Title: Human U251 glioblastoma cells after 10 days of continuous temozolomide versus untreated cells (1 to 321 of 964)

U251 glioblastoma cells were grown in continuous temozolomide for ten days and compared with cells before treatment. This lies in the transition between the drug-tolerant phase and the later emergence of resistant cells. Temozolomide is a DNA-methylating drug used as first-line chemotherapy for glioblastoma.

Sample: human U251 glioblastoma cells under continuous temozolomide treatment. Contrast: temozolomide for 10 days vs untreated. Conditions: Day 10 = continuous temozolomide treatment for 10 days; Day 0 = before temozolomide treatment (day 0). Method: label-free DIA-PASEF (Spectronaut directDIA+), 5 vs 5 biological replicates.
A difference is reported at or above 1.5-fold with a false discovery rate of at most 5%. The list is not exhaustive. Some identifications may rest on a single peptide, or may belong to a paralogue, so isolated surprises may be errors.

Of 7883 proteins tested, 474 were higher and 490 lower in “Day 10” than in “Day 0”.

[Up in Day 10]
Gene name	Name	Fold change	Same direction in
PHLDA2	Pleckstrin homology-like domain family A member 2	8.9-fold	5/5
BASP1	Brain acid soluble protein 1	8.7-fold	5/5
CRY1/CRY2	Cryptochrome-1	6.2-fold	4/4
FAM210B	Protein FAM210B, mitochondrial	6.1-fold	2/2
HMGA2	High mobility group protein HMGI-C	4.6-fold	5/5
CDKN1A	Cyclin-dependent kinase inhibitor 1	4.6-fold	5/5
FAM174A	Membrane protein FAM174A	4.5-fold	5/5
PLAU	Urokinase-type plasminogen activator	4.5-fold	5/5
Q8N814	Putative uncharacterized protein FLJ40140	4.4-fold	4/4
HLA-B	HLA class I histocompatibility antigen, B alpha chain	4.3-fold	5/5
RNF11	RING finger protein 11	4.2-fold	5/5
PHLDB2	Pleckstrin homology-like domain family B member 2	4.2-fold	5/5
PGPEP1	Pyroglutamyl-peptidase 1	4.2-fold	5/5
TBC1D30	TBC1 domain family member 30	4.1-fold	4/4
ZNF268	Zinc finger protein 268	4.1-fold	5/5
CD274	Programmed cell death 1 ligand 1	3.9-fold	5/5
SPRY4	Protein sprouty homolog 4	3.8-fold	5/5
ITGB3	Integrin beta-3	3.7-fold	5/5
NGFR	Tumor necrosis factor receptor superfamily member 16	3.7-fold	5/5
NME1	Nucleoside diphosphate kinase A	3.7-fold	4/5
FLYWCH1	FLYWCH-type zinc finger-containing protein 1	3.6-fold	5/5
CIB1	Calcium and integrin-binding protein 1	3.5-fold	5/5
NT5E	5'-nucleotidase	3.5-fold	5/5
ABHD5	1-acylglycerol-3-phosphate O-acyltransferase ABHD5	3.4-fold	5/5
IFI30	Gamma-interferon-inducible lysosomal thiol reductase	3.3-fold	5/5
CD82	CD82 antigen	3.3-fold	5/5
SH3PXD2A	SH3 and PX domain-containing protein 2A	3.3-fold	5/5
LPL	Lipoprotein lipase	3.3-fold	4/4
RETREG1	Reticulophagy regulator 1	3.2-fold	5/5
TRAF1	TNF receptor-associated factor 1	3.2-fold	5/5
RP9	Retinitis pigmentosa 9 protein	3.2-fold	5/5
JUN	Transcription factor Jun	3.1-fold	5/5
TAPBPL	Tapasin-related protein	3.1-fold	5/5
BCL2L11	Bcl-2-like protein 11	3-fold	5/5
MGAT5B	Alpha-1,6-mannosylglycoprotein 6-beta-N-acetylglucosaminyltransferase B	3-fold	5/5
S100A16	Protein S100-A16	3-fold	5/5
SFN	14-3-3 protein sigma	2.9-fold	5/5
LRP12	Low-density lipoprotein receptor-related protein 12	2.9-fold	5/5
ACTA1	Actin, alpha skeletal muscle	2.9-fold	4/5
CMTM6	CKLF-like MARVEL transmembrane domain-containing protein 6	2.9-fold	5/5
BBS9	Protein PTHB1	2.9-fold	5/5
CFAP58	Cilia- and flagella-associated protein 58	2.8-fold	5/5
CPE	Carboxypeptidase E	2.8-fold	5/5
ALG6	Dolichyl pyrophosphate Man9GlcNAc2 alpha-1,3-glucosyltransferase	2.8-fold	5/5
DCUN1D2	DCN1-like protein 2	2.8-fold	5/5
SMIM29	Small integral membrane protein 29	2.8-fold	5/5
STX3	Syntaxin-3	2.8-fold	5/5
EAF2/EAF1	ELL-associated factor 2	2.7-fold	4/4
SPPL2B	Signal peptide peptidase-like 2B	2.7-fold	5/5
IFIT3	Interferon-induced protein with tetratricopeptide repeats 3	2.6-fold	5/5
FZD3	Frizzled-3	2.6-fold	5/5
SP4	Transcription factor Sp4	2.6-fold	5/5
MSANTD7	Myb/SANT-like DNA-binding domain-containing protein 7	2.6-fold	4/4
MVP	Major vault protein	2.6-fold	5/5
COQ10B	Coenzyme Q-binding protein COQ10 homolog B, mitochondrial	2.6-fold	5/5
COL17A1	Collagen alpha-1(XVII) chain	2.5-fold	5/5
CARMIL2	Capping protein, Arp2/3 and myosin-I linker protein 2	2.5-fold	5/5
NCKAP5L	Nck-associated protein 5-like	2.5-fold	5/5
FAM83G	Protein FAM83G	2.4-fold	5/5
SLITRK6	SLIT and NTRK-like protein 6	2.4-fold	5/5
CSNK1G1	Casein kinase I isoform gamma-1	2.4-fold	5/5
EDIL3	EGF-like repeat and discoidin I-like domain-containing protein 3	2.4-fold	5/5
DKK1	Dickkopf-related protein 1	2.4-fold	5/5
COP1	E3 ubiquitin-protein ligase COP1	2.4-fold	5/5
RNF170	E3 ubiquitin-protein ligase RNF170	2.4-fold	5/5
SMTN	Smoothelin	2.4-fold	5/5
HLA-C	HLA class I histocompatibility antigen, C alpha chain	2.3-fold	5/5
CORO2A	Coronin-2A	2.3-fold	5/5
TBX3	T-box transcription factor TBX3	2.3-fold	5/5
OCLN	Occludin	2.3-fold	5/5
DERL2	Derlin-2	2.3-fold	5/5
CISD1	CDGSH iron-sulfur domain-containing protein 1	2.3-fold	5/5
CHPF	Chondroitin sulfate synthase 2	2.3-fold	5/5
GAP43	Neuromodulin	2.3-fold	5/5
SLC25A35	Solute carrier family 25 member 35	2.2-fold	5/5
COX6A1	Cytochrome c oxidase subunit 6A1, mitochondrial	2.2-fold	5/5
P2RX4	P2X purinoceptor 4	2.2-fold	5/5
ARSA	Arylsulfatase A	2.2-fold	5/5
LAMTOR3	Ragulator complex protein LAMTOR3	2.2-fold	5/5
ITPRIP	Inositol 1,4,5-trisphosphate receptor-interacting protein	2.2-fold	5/5
RAB6B	Ras-related protein Rab-6B	2.2-fold	5/5
CTNNBIP1	Beta-catenin-interacting protein 1	2.2-fold	5/5
NEXN	Nexilin	2.2-fold	5/5
BTD	Biotinidase	2.2-fold	5/5
IFIT1	Antiviral innate immune response effector IFIT1	2.2-fold	5/5
NRP1	Neuropilin-1	2.2-fold	5/5
KCNC3	Voltage-gated potassium channel KCNC3	2.2-fold	3/3
RAB2B	Ras-related protein Rab-2B	2.2-fold	5/5
TMBIM6	Bax inhibitor 1	2.1-fold	5/5
MFSD14B	Hippocampus abundant transcript-like protein 1	2.1-fold	5/5
AMD1	S-adenosylmethionine decarboxylase proenzyme	2.1-fold	5/5
RELB	Transcription factor RelB	2.1-fold	5/5
NANS	N-acetylneuraminate-9-phosphate synthase	2.1-fold	5/5
HOXC13	Homeobox protein Hox-C13	2.1-fold	5/5
LGALS3	Galectin-3	2.1-fold	5/5
GGACT	Gamma-glutamylaminecyclotransferase	2.1-fold	5/5
UBOX5	RING finger protein 37	2.1-fold	5/5
DGLUCY	D-glutamate cyclase, mitochondrial	2.1-fold	5/5
FGD4	FYVE, RhoGEF and PH domain-containing protein 4	2.1-fold	4/4
RAD9A	Cell cycle checkpoint control protein RAD9A	2.1-fold	4/4
RMDN2	Regulator of microtubule dynamics protein 2	2.1-fold	5/5
CCDC9B	Coiled-coil domain-containing protein 9B	2.1-fold	5/5
FDX1	Adrenodoxin, mitochondrial	2.1-fold	4/5
CCDC90B	Coiled-coil domain-containing protein 90B, mitochondrial	2.1-fold	5/5
PALM	Paralemmin-1	2.1-fold	5/5
NDFIP2	NEDD4 family-interacting protein 2	2-fold	5/5
ATP2B3	Plasma membrane calcium-transporting ATPase 3	2-fold	5/5
PVR	Poliovirus receptor	2-fold	5/5
ATP6V0C	V-type proton ATPase 16 kDa proteolipid subunit c	2-fold	5/5
RABGAP1L	Rab GTPase-activating protein 1-like	2-fold	5/5
SCNM1	Sodium channel modifier 1	2-fold	5/5
PPM1H	Protein phosphatase 1H	2-fold	5/5
ENGASE	Cytosolic endo-beta-N-acetylglucosaminidase	2-fold	5/5
IRF3	Interferon regulatory factor 3	2-fold	5/5
CTSB	Cathepsin B	2-fold	5/5
NAB2	NGFI-A-binding protein 2	2-fold	5/5
LRATD2	Protein LRATD2	2-fold	5/5
GNA14	Guanine nucleotide-binding protein subunit alpha-14	2-fold	4/5
ROM1	Rod outer segment membrane protein 1	2-fold	5/5
HMGA1	High mobility group protein HMG-I/HMG-Y	2-fold	5/5
S100A13	Protein S100-A13	2-fold	5/5
TXLNB	Beta-taxilin	2-fold	5/5
CTSS	Cathepsin S	2-fold	5/5
BRI3BP	BRI3-binding protein	2-fold	5/5
ABHD10	Palmitoyl-protein thioesterase ABHD10, mitochondrial	2-fold	5/5
NPC2	NPC intracellular cholesterol transporter 2	2-fold	5/5
SCARB2	Lysosome membrane protein 2	2-fold	5/5
NOVA2	RNA-binding protein Nova-2	2-fold	5/5
FLT4	Vascular endothelial growth factor receptor 3	1.9-fold	5/5
HMGN5	High mobility group nucleosome-binding domain-containing protein 5	1.9-fold	5/5
DESI1	Desumoylating isopeptidase 1	1.9-fold	5/5
ECM1	Extracellular matrix protein 1	1.9-fold	5/5
GSN	Gelsolin	1.9-fold	5/5
TEPSIN	AP-4 complex accessory subunit Tepsin	1.9-fold	3/3
GPAM	Glycerol-3-phosphate acyltransferase 1, mitochondrial	1.9-fold	5/5
CEP20	Centrosomal protein 20	1.9-fold	4/4
ERICH6B	Glutamate-rich protein 6B	1.9-fold	5/5
CDR2L	Cerebellar degeneration-related protein 2-like	1.9-fold	5/5
RBM48	RNA-binding protein 48	1.9-fold	5/5
CARD6	Caspase recruitment domain-containing protein 6	1.9-fold	5/5
YY1AP1	YY1-associated protein 1	1.9-fold	4/4
CYSTM1	Cysteine-rich and transmembrane domain-containing protein 1	1.9-fold	5/5
MAMDC2	MAM domain-containing protein 2	1.9-fold	5/5
SDSL	Serine dehydratase-like	1.9-fold	5/5
TP53	Cellular tumor antigen p53	1.9-fold	5/5
SERPINH1	Serpin H1	1.9-fold	5/5

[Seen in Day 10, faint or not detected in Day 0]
Gene name	Description	Replicates detected
PLPPR4	Phospholipid phosphatase-related protein type 4	5/5
SLC6A6	Sodium- and chloride-dependent taurine transporter	4/5
AOC1	Diamine oxidase [copper-containing]	4/5
SERPINE1	Plasminogen activator inhibitor 1	5/5
THEMIS	Protein THEMIS	4/5
CNN1	Calponin-1	4/5
FOSL1	Fos-related antigen 1	4/5
CHST11	Carbohydrate sulfotransferase 11	5/5
GMCL2/GMCL1	Germ cell-less protein-like 2	4/5
AP3B2	AP-3 complex subunit beta-2	4/5
ATP6V1G2	V-type proton ATPase subunit G 2	5/5
EGR1	Early growth response protein 1	4/5
HES1	Transcription factor HES-1	4/5
CD99L2	CD99 antigen-like protein 2	4/5
TCF19	Transcription factor 19	4/5
PGBD5	PiggyBac transposable element-derived protein 5	4/5
HACE1	E3 ubiquitin-protein ligase HACE1	4/5
CTSO	Cathepsin O	4/5
SYTL5	Synaptotagmin-like protein 5	4/5
ZFP36	mRNA decay activator protein ZFP36	4/5

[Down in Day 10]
Gene	Protein	Fold change	Same direction in
TMEM100	Transmembrane protein 100	31-fold	5/5
GRAP	GRB2-related adapter protein	9.8-fold	3/3
SCD	Stearoyl-CoA desaturase	7.1-fold	5/5
SERINC5	Serine incorporator 5	6-fold	5/5
PFN2	Profilin-2	5.9-fold	5/5
LSM3	U6 snRNA-associated Sm-like protein LSm3	5.9-fold	5/5
MRPL34	Large ribosomal subunit protein bL34m	5.7-fold	5/5
FADS2	Acyl-CoA 6-desaturase	4.7-fold	5/5
POLR2K	DNA-directed RNA polymerases I, II, and III subunit RPABC4	4.6-fold	2/2
GFAP	Glial fibrillary acidic protein	4.3-fold	5/5
RUNX2	Runt-related transcription factor 2	4.3-fold	5/5
MUTYH	Adenine DNA glycosylase	4.1-fold	5/5
HACD2	Very-long-chain (3R)-3-hydroxyacyl-CoA dehydratase 2	3.7-fold	5/5
POLR1H	DNA-directed RNA polymerase I subunit RPA12	3.6-fold	5/5
CHRAC1	Chromatin accessibility complex protein 1	3.5-fold	5/5
ENDOG	Endonuclease G, mitochondrial	3.5-fold	5/5
CAPS	Calcyphosin	3.4-fold	5/5
PDCD4	Programmed cell death protein 4	3.3-fold	5/5
ADORA1	Adenosine receptor A1	3.3-fold	5/5
LSM7	U6 snRNA-associated Sm-like protein LSm7	3.3-fold	5/5
DOCK10	Dedicator of cytokinesis protein 10	3.3-fold	5/5
PIGN	GPI ethanolamine phosphate transferase 1	3.3-fold	5/5
METTL2A	tRNA N(3)-cytidine methyltransferase METTL2A	3.2-fold	5/5
VMA21	Vacuolar ATPase assembly integral membrane protein VMA21	3.2-fold	5/5
ANXA10	Annexin A10	3.2-fold	4/5
BIRC5	Baculoviral IAP repeat-containing protein 5	3.2-fold	5/5
NRF1	Nuclear respiratory factor 1	3.2-fold	5/5
FDFT1	Squalene synthase	3.1-fold	5/5
SLC11A2	Natural resistance-associated macrophage protein 2	3.1-fold	5/5
ZFP36L1	mRNA decay activator protein ZFP36L1	3.1-fold	5/5
GNB1	Guanine nucleotide-binding protein G(I)/G(S)/G(T) subunit beta-1	3-fold	5/5
PHYHIP	Phytanoyl-CoA hydroxylase-interacting protein	3-fold	4/5
TYW3	tRNA wybutosine-synthesizing protein 3 homolog	2.9-fold	3/3
THAP11	THAP domain-containing protein 11	2.9-fold	5/5
DIPK2A	Divergent protein kinase domain 2A	2.9-fold	2/2
COPZ1	Coatomer subunit zeta-1	2.9-fold	5/5
PCBP1	Poly(rC)-binding protein 1	2.8-fold	5/5
MT-CYB	Cytochrome b	2.7-fold	4/4
CENPN	Centromere protein N	2.7-fold	5/5
CD81	CD81 antigen	2.7-fold	5/5
TECTA	Alpha-tectorin	2.7-fold	4/4
SNRPD3	Small nuclear ribonucleoprotein Sm D3	2.6-fold	5/5
TIMM8B	Mitochondrial import inner membrane translocase subunit Tim8 B	2.6-fold	5/5
MMADHC	Cobalamin trafficking protein CblD	2.6-fold	5/5
ZBTB9	Zinc finger and BTB domain-containing protein 9	2.6-fold	4/4
ALG3	Dol-P-Man:Man(5)GlcNAc(2)-PP-Dol alpha-1,3-mannosyltransferase	2.6-fold	5/5
FAR1	Fatty acyl-CoA reductase 1	2.6-fold	5/5
F2R	Proteinase-activated receptor 1	2.6-fold	4/4
PTN	Pleiotrophin	2.6-fold	5/5
SLC47A1	Multidrug and toxin extrusion protein 1	2.6-fold	4/4
MYORG	Myogenesis-regulating glycosidase	2.6-fold	5/5
CRYZL1	Quinone oxidoreductase-like protein 1	2.6-fold	5/5
FGFR1	Fibroblast growth factor receptor 1	2.6-fold	3/3
SATB1	DNA-binding protein SATB1	2.6-fold	5/5
SKP2	S-phase kinase-associated protein 2	2.5-fold	5/5
ZFX	Zinc finger X-chromosomal protein	2.5-fold	5/5
EMC6	ER membrane protein complex subunit 6	2.5-fold	5/5
POLR2L	DNA-directed RNA polymerases I, II, and III subunit RPABC5	2.5-fold	5/5
UMAD1	UBAP1-MVB12-associated (UMA)-domain containing protein 1	2.5-fold	2/2
MICOS10	MICOS complex subunit MIC10	2.5-fold	5/5
SCN4B	Sodium channel regulatory subunit beta-4	2.5-fold	5/5
RNF139	E3 ubiquitin-protein ligase RNF139	2.5-fold	5/5
ITGB6	Integrin beta-6	2.5-fold	5/5
LRFN1	Leucine-rich repeat and fibronectin type III domain-containing protein 1	2.5-fold	2/2
RNF181	E3 ubiquitin-protein ligase RNF181	2.5-fold	5/5
SIRT6	NAD-dependent protein deacylase sirtuin-6	2.5-fold	5/5
RXRA/RXRG	Retinoic acid receptor RXR-alpha	2.4-fold	3/3
MALSU1	Mitochondrial assembly of ribosomal large subunit protein 1	2.4-fold	5/5
SSR1	Translocon-associated protein subunit alpha	2.4-fold	5/5
UNC5C	Netrin receptor UNC5C	2.4-fold	3/3
FAM168B	Myelin-associated neurite-outgrowth inhibitor	2.4-fold	5/5
PLCH1	1-phosphatidylinositol 4,5-bisphosphate phosphodiesterase eta-1	2.4-fold	5/5
LRRC8C	Volume-regulated anion channel subunit LRRC8C	2.4-fold	2/2
ITPK1	Inositol-tetrakisphosphate 1-kinase	2.4-fold	5/5
CNTNAP2	Contactin-associated protein-like 2	2.4-fold	5/5
TATDN3	Deoxyribonuclease TATDN3	2.4-fold	5/5
POTEF	POTE ankyrin domain family member F	2.3-fold	5/5
TRIM6	Tripartite motif-containing protein 6	2.3-fold	4/5
RGS20	Regulator of G-protein signaling 20	2.3-fold	5/5
ANP32B	Acidic leucine-rich nuclear phosphoprotein 32 family member B	2.3-fold	5/5
RPS6KA5	Ribosomal protein S6 kinase alpha-5	2.3-fold	5/5
PSMG3	Proteasome assembly chaperone 3	2.3-fold	4/4
FOXC1	Forkhead box protein C1	2.3-fold	5/5
ATP5MF	ATP synthase F(0) complex subunit f, mitochondrial	2.3-fold	4/5
RPL38	Large ribosomal subunit protein eL38	2.3-fold	5/5
FSTL1	Follistatin-related protein 1	2.3-fold	5/5
CRCP	DNA-directed RNA polymerase III subunit RPC9	2.3-fold	4/4
NID1	Nidogen-1	2.3-fold	5/5
DMAC2L	ATP synthase subunit s, mitochondrial	2.3-fold	4/4
MED20	Mediator of RNA polymerase II transcription subunit 20	2.3-fold	5/5
INIP	SOSS complex subunit C	2.3-fold	5/5
EFHD1	EF-hand domain-containing protein D1	2.3-fold	5/5
SNTB1	Beta-1-syntrophin	2.3-fold	5/5
CDK2AP1	Cyclin-dependent kinase 2-associated protein 1	2.3-fold	5/5
EEF2K	Eukaryotic elongation factor 2 kinase	2.2-fold	5/5
PIGB	GPI alpha-1,2-mannosyltransferase 3	2.2-fold	5/5
POLE4	DNA polymerase epsilon subunit 4	2.2-fold	5/5
KY	Kyphoscoliosis peptidase	2.2-fold	4/5
GPM6A	Neuronal membrane glycoprotein M6-a	2.2-fold	5/5
ADCY3	Adenylate cyclase type 3	2.2-fold	3/3
ZNF639	Zinc finger protein 639	2.2-fold	4/4
HERPUD2	Homocysteine-responsive endoplasmic reticulum-resident ubiquitin-like domain member 2 protein	2.2-fold	4/4
IGFBP2	Insulin-like growth factor-binding protein 2	2.2-fold	5/5
GLI3	Transcriptional activator GLI3	2.2-fold	5/5
ZXDC	Zinc finger protein ZXDC	2.2-fold	3/3
PGM5	Phosphoglucomutase-like protein 5	2.2-fold	5/5
VKORC1L1	Vitamin K epoxide reductase complex subunit 1-like protein 1	2.2-fold	5/5
SOX21	Transcription factor SOX-21	2.2-fold	5/5
ARHGEF6	Rho guanine nucleotide exchange factor 6	2.2-fold	5/5
CFAP20	Cilia- and flagella-associated protein 20	2.2-fold	5/5
PCTP	Phosphatidylcholine transfer protein	2.2-fold	5/5
RXRB	Retinoic acid receptor RXR-beta	2.2-fold	5/5
DYNLL1	Dynein light chain 1, cytoplasmic	2.2-fold	5/5
ACTR8	Actin-related protein 8	2.2-fold	5/5
PRPF40B	Pre-mRNA-processing factor 40 homolog B	2.2-fold	4/4
BOC	Brother of CDO	2.2-fold	4/5
CADM1	Cell adhesion molecule 1	2.1-fold	5/5
SLC30A7	Zinc transporter 7	2.1-fold	4/5
CXXC5	CXXC-type zinc finger protein 5	2.1-fold	3/3
NUTF2	Nuclear transport factor 2	2.1-fold	5/5
TRAM2	Translocating chain-associated membrane protein 2	2.1-fold	5/5
TMEM179B	Transmembrane protein 179B	2.1-fold	5/5
RFX3	Transcription factor RFX3	2.1-fold	5/5
NRAS	GTPase NRas	2.1-fold	5/5
CELSR2	Cadherin EGF LAG seven-pass G-type receptor 2	2.1-fold	5/5
TMEM177	Transmembrane protein 177	2.1-fold	5/5
POM121	Nuclear envelope pore membrane protein POM 121	2.1-fold	5/5
ID1	DNA-binding protein inhibitor ID-1	2.1-fold	4/4
SEC22A	Vesicle-trafficking protein SEC22a	2.1-fold	5/5
MOB3A	MOB kinase activator 3A	2.1-fold	5/5
THUMPD3	tRNA (guanine(6)-N(2))-methyltransferase THUMP3	2.1-fold	5/5
ABITRAM	Protein Abitram	2.1-fold	5/5
H1-2	Histone H1.2	2-fold	5/5
RCAN3	Calcipressin-3	2-fold	3/3
ATAD2	ATPase family AAA domain-containing protein 2	2-fold	5/5
LINC02875	Putative uncharacterized protein LINC02875	2-fold	5/5
SALL1	Sal-like protein 1	2-fold	5/5
MFSD10	Major facilitator superfamily domain-containing protein 10	2-fold	5/5
SLBP	Histone RNA hairpin-binding protein	2-fold	5/5
DIMT1	Dimethyladenosine transferase	2-fold	5/5
SOX13	Transcription factor SOX-13	2-fold	5/5
HSPG2	Basement membrane-specific heparan sulfate proteoglycan core protein	2-fold	5/5
FAM168A	Protein FAM168A	2-fold	5/5
CCDC71L	Coiled-coil domain-containing protein 71L	2-fold	5/5
SOX5	Transcription factor SOX-5	2-fold	5/5
HMGCS1	Hydroxymethylglutaryl-CoA synthase, cytoplasmic	2-fold	5/5

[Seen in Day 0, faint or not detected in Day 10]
Gene name	Description	Replicates detected
GALK2	N-acetylgalactosamine kinase	4/5
HIVEP2	Transcription factor HIVEP2	4/5
NDRG4	Protein NDRG4	5/5
ZCCHC4	rRNA N(6)-adenosine-methyltransferase ZCCHC4	5/5
PRSS12	Neurotrypsin	5/5
SWSAP1	ATPase SWSAP1	4/5
FADS3	Fatty acid desaturase 3	5/5
ATG4C	Cysteine protease ATG4C	4/5
DGKQ	Diacylglycerol kinase theta	4/5

Surface and adhesion proteins rise, including PD-L1 (CD274), the neurotrophin receptor NGFR, integrin beta-3 and CD73 (NT5E). p21 stays elevated. Glial fibrillary acidic protein, stearoyl-CoA desaturase and FADS2 are lower, and transmembrane protein 100 drops about 31-fold.